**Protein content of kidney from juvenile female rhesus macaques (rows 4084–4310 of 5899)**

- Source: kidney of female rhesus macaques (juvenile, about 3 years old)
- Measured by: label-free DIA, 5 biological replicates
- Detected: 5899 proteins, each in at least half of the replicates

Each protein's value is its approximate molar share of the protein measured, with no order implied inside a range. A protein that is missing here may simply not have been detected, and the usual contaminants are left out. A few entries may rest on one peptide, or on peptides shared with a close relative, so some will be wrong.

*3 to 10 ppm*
- A0A1D5Q0F3
- A0A1D5Q2E0
- A0A1D5Q2L2
- A0A1D5Q2U4
- A0A1D5Q2U9
- A0A1D5Q2V4
- A0A1D5Q730
- A0A1D5Q8Z9
- A0A1D5Q938
- A0A1D5QAE8
- A0A1D5QB24
- A0A1D5QBI7
- A0A1D5QDD6
- A0A1D5QDZ5
- A0A1D5QEX4
- A0A1D5QFW4
- A0A1D5QNY9
- A0A1D5QS13
- A0A1D5QSP8
- A0A1D5QTZ4
- A0A1D5QUE9
- A0A1D5QWW2
- A0A1D5R846
- A0A1D5R940 – Ig-like domain-containing protein
- A0A1D5R9R3
- A0A1D5RHY7
- A0A1D5RKQ4
- ABHD3 – Phospholipase ABHD3
- ABI2 – Abl interactor 2
- ACAP1 – Arf-GAP with coiled-coil, ANK repeat and PH domain-containing protein
- ACAP2 – Arf-GAP with coiled-coil, ANK repeat and PH domain-containing protein
- ADGRL2 – Adhesion G protein-coupled receptor L2
- AFAP1L2 – Actin filament-associated protein 1-like 2
- AKTIP – AKT-interacting protein
- APAF1 – Apoptotic protease-activating factor 1
- ARB2A – ARB2 cotranscriptional regulator A
- ARMCX2 – Armadillo repeat containing X-linked 2
- ARRB1 – Beta-arrestin-1
- ATG5 – Autophagy protein 5
- ATG7 – Ubiquitin-like modifier-activating enzyme ATG7
- AUP1 – Lipid droplet-regulating VLDL assembly factor AUP1
- BAG3 – BAG family molecular chaperone regulator 3
- BAZ1B – Tyrosine-protein kinase BAZ1B
- BCAR3 – BCAR3 adaptor protein, NSP family member
- C10orf125 – Fucose mutarotase
- C14H11orf68 – Basophilic leukemia-expressed protein Bles03
- C18orf8 – Regulator of MON1-CCZ1 complex
- C6 – Complement component C6
- C8B – Complement component C8 beta chain
- CAD – Carbamoyl-phosphate synthetase 2, aspartate transcarbamylase, and dihydroorotase
- CC2D1A – Coiled-coil and C2 domain-containing protein 1A
- CCDC47 – PAT complex subunit CCDC47
- CD55 – Complement decay-accelerating factor
- CDH3 – Cadherin 3
- CLCN7 – Chloride channel protein
- CLDN7 – Claudin
- CNPY4 – Canopy FGF signaling regulator 4
- COG2 – Conserved oligomeric Golgi complex subunit 2
- CRTAC1 – Cartilage acidic protein 1
- CSTF1 – Cleavage stimulation factor subunit 1
- DBN1 – Drebrin
- DIS3L2 – DIS3-like exonuclease 2
- DOCK7 – Dedicator of cytokinesis 7
- ECSCR – Endothelial cell-specific chemotaxis regulator
- EGK_00225 – Serine/threonine-protein kinase mTOR
- EGK_02313 – Double-stranded RNA-binding protein Staufen homolog 1
- EGK_02851 – Ig-like domain-containing protein
- EGK_03871 – Protein MON2 homolog
- EGK_03995 – Rabenosyn, RAB effector
- EGK_04183 – Protein phosphatase
- EGK_07143 – Sodium-dependent phosphate transport protein 2C
- EGK_08266 – RNA demethylase ALKBH5
- EGK_08529 – ABC-type glutathione-S-conjugate transporter
- EGK_10308 – procollagen galactosyltransferase
- EGK_12985 – L-fucose kinase
- EGK_13396 – Cytochrome c oxidase assembly protein COX19
- EGK_13943 – Peroxisomal ATPase PEX1
- EGK_15361 – Laminin subunit alpha-2
- EGK_15423 – Histone deacetylase
- EGK_17375 – Kunitz-type protease inhibitor 1
- EGK_17699 – FIST C-domain domain-containing protein
- EGK_18416 – GOLD domain-containing protein
- EGK_20100 – Shootin-1
- EGK_21273 – Ig-like domain-containing protein
- ELMO1 – Engulfment and cell motility 1
- ENO2 – phosphopyruvate hydratase
- ERBIN – Erbin
- ERN1 – Serine/threonine-protein kinase/endoribonuclease IRE1
- EXOC8 – Exocyst complex component 8
- F13A1 – Coagulation factor XIII A chain
- F1D892 – Anti-quaternary epitope monoclonal antibody light chain
- F6Q8W4
- F6R1S4
- F6REZ4
- F6S3T8
- F6SXG0
- F6UMF9
- F6USU2
- F6WK94
- F6WWG3
- F7BM73
- F7BU12
- F7C564
- F7EKZ1
- F7EVE2
- F7FF32
- F7FPV8 – Kringle domain-containing protein
- F7FXC0
- F7GZF7
- F7H795
- F7HGX9
- F7HKR3
- F7HN41
- F7HS50
- FAF1 – Fas associated factor 1
- FAM107B – Family with sequence similarity 107 member B
- FAM114A2 – Protein FAM114A2
- FNBP1L – Formin-binding protein 1-like
- FUBP3 – Far upstream element-binding protein 3
- G7N927
- GDAP2 – Ganglioside-induced differentiation-associated protein 2
- GIGYF2 – GRB10 interacting GYF protein 2
- GNPDA2 – Glucosamine-6-phosphate isomerase
- GOLGA4 – Golgin subfamily A member 4 isoform 1
- GUCY1B1 – Guanylate cyclase soluble subunit beta-1
- HEATR1 – HEAT repeat-containing protein 1
- HEATR3 – HEAT repeat-containing protein 3
- HTRA1 – Serine protease HTRA1
- INPP5A – inositol-polyphosphate 5-phosphatase
- INTS8 – Integrator complex subunit 8
- ITM2B – Integral membrane protein 2
- ITSN1 – Intersectin-1
- IWS1 – Protein IWS1 homolog
- KIF3A – Kinesin-like protein
- KLKB1 – Plasma kallikrein
- LOC706971 – Caspase-1
- LRCH4 – Leucine-rich repeat and calponin homology domain-containing protein 4
- LYN – Tyrosine-protein kinase
- Mamu-DQA1 – MHC class II antigen
- MAN1A2 – alpha-1,2-Mannosidase
- MAP2K6 – mitogen-activated protein kinase kinase
- MASP1 – Mannan-binding lectin serine protease 1
- METAP1 – Methionine aminopeptidase
- MFF – Mitochondrial fission factor
- MMS19 – MMS19 nucleotide excision repair protein
- MRC2 – C-type mannose receptor 2
- MRPS30 – Mitochondrial ribosomal protein S30
- MRPS31 – Small ribosomal subunit protein mS31
- MTA2 – Metastasis associated 1 family member 2
- NAA20 – N-alpha-acetyltransferase 20
- NEFL – Neurofilament light polypeptide
- NIBAN2 – Protein Niban 2
- NIPSNAP3B – Nipsnap homolog 3B
- NISCH – Nischarin
- NRP1 – Neuropilin
- NUP214 – Nuclear pore complex protein Nup214
- NXN – Nucleoredoxin
- OSGEPL1 – N(6)-L-threonylcarbamoyladenine synthase
- PANK1 – pantothenate kinase
- PARD3B – Partitioning defective 3 homolog B
- PGK2 – Phosphoglycerate kinase
- PHLDB1 – Pleckstrin homology-like domain family B member 1
- PISD – Phosphatidylserine decarboxylase proenzyme, mitochondrial
- PLEKHA5 – Pleckstrin homology domain containing A5
- POLR2G – DNA-directed RNA polymerase subunit
- POLR2I – DNA-directed RNA polymerase subunit
- PPP2R5D – Serine/threonine-protein phosphatase 2A 56 kDa regulatory subunit
- PRKAB1 – 5'-AMP-activated protein kinase subunit beta-1
- PRKCA – Protein kinase C
- PRP4K – Serine/threonine-protein kinase PRP4 homolog
- PRRC2C – Proline rich coiled-coil 2C
- PTGES3L – Alanyl-tRNA editing protein Aarsd1
- PTPRK – Receptor-type tyrosine-protein phosphatase kappa
- PUM2 – Pumilio homolog 2
- RAB3C – Ras-related protein Rab-3
- RAB3GAP1 – Rab3 GTPase-activating protein catalytic subunit
- RAP2B – Ras-related protein Rap-2
- RARS2 – Probable arginine--tRNA ligase, mitochondrial
- RBPMS2 – RNA binding protein, mRNA processing factor 2
- RELCH – RAB11-binding protein RELCH
- REPS1 – RALBP1 associated Eps domain containing 1
- RNASE4 – Ribonuclease 4
- RNF213 – E3 ubiquitin-protein ligase RNF213
- SCARF2 – Kelch-like protein 22
- SCYL1 – N-terminal kinase-like protein
- SENP8 – Sentrin-specific protease 8
- SLC16A3 – Solute carrier family 16 member 3
- SLC25A23 – Mitochondrial adenyl nucleotide antiporter SLC25A23
- SLC25A40 – Mitochondrial glutathione transporter SLC25A40
- SLC25A44 – Solute carrier family 25 member 44
- SLC51A – Organic solute transporter subunit alpha
- SMARCA2 – SWI/SNF related, matrix associated, actin dependent regulator of chromatin, subfamily a, member 2
- SMARCA5 – SWI/SNF related, matrix associated, actin dependent regulator of chromatin, subfamily a, member 5
- SNCG – Gamma-synuclein
- SPART – Spartin
- SPINT2 – Kunitz-type protease inhibitor 2
- SPTLC2 – serine C-palmitoyltransferase
- STAM2 – Signal transducing adaptor molecule 2
- STARD7 – StAR-related lipid transfer protein 7, mitochondrial
- STK25 – non-specific serine/threonine protein kinase
- STX5 – Syntaxin-5
- SUPT6H – Transcription elongation factor SPT6
- TAF5 – Transcription initiation factor TFIID subunit 5
- TAPBP – Tapasin
- TEK – Angiopoietin-1 receptor
- THSD4 – Thrombospondin type-1 domain-containing protein 4
- THUMPD1 – THUMP domain-containing protein 1
- TMCC3 – Transmembrane and coiled-coil domain family 3
- TMEM245 – Transmembrane protein 245
- TMEM41A – Transmembrane protein 41A
- TMEM55B – Phosphatidylinositol-4,5-bisphosphate 4-phosphatase
- TPPP – Tubulin polymerization-promoting protein
- TRAF6 – TNF receptor-associated factor 6
- TRAPPC11 – Trafficking protein particle complex subunit 11
- TRAPPC2 – Trafficking protein particle complex subunit 2
- TRIM47 – E3 ubiquitin-protein ligase TRIM47
- TRIOBP – TRIO and F-actin binding protein
- TRIP4 – Activating signal cointegrator 1
- TRUB2 – TruB pseudouridine synthase family member 2
- TSPAN33 – Tetraspanin
- UBL5 – Ubiquitin-like protein 5
- UFSP2 – Ufm1-specific protease 2
- USP24 – Ubiquitin carboxyl-terminal hydrolase 24
- VAMP7 – Vesicle-associated membrane protein 7
- VPS53 – Vacuolar protein sorting-associated protein 53 homolog
- WDR13 – WD repeat-containing protein 13
- ZCCHC8 – Zinc finger CCHC domain-containing protein 8